## PA5506, HTH rpiR-type domain-containing protein, Pseudomonas aeruginosa [Q9HT67]

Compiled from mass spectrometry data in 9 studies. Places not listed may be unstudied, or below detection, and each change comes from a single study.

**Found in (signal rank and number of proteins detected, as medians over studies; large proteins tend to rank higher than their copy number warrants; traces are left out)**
- cultured cells (Pseudomonas aeruginosa with Pseudomonas phage WCHPA-P1): no. 820 of 3400 (1 study)
- cultured cells: no. 1800 of 3500 (6 studies, 740 to 1900)
- cultured cells (Pseudomonas aeruginosa with Pseudomonas phage phiKZ): no. 1600 of 3000 (2 studies, 1400 to 1900)

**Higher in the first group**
- piperacillin (4 h) vs untreated 4 h control, in Pseudomonas aeruginosa clinical isolate LESB58 grown in cation-adjusted Mueller-Hinton broth: 1.7× (n=4)

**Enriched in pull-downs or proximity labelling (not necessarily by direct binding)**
- heme probe IW02 vs DMSO, in probe-labelled, biotin-enriched proteins from Pseudomonas aeruginosa PAO1 cells: 3× (n=4)